Toxoplasma gondii TGGT1_286630 – Redoxin domain-containing protein [S7VWS3]

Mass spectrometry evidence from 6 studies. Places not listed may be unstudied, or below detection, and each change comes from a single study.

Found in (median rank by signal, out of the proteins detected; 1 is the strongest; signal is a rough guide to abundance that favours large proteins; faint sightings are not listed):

  tachyzoites: no. 410 of 4400 (3 studies, 410 to 430)
  cultured cells: no. 460 of 2600 (1 study)

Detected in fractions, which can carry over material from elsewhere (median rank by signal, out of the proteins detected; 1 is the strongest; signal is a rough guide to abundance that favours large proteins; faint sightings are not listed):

  tachyzoites, cytoskeleton: no. 230 of 980 (1 study)

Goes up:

  cultured human cells; Toxoplasma gondii infection vs uninfected: quantified only in infected (n=6)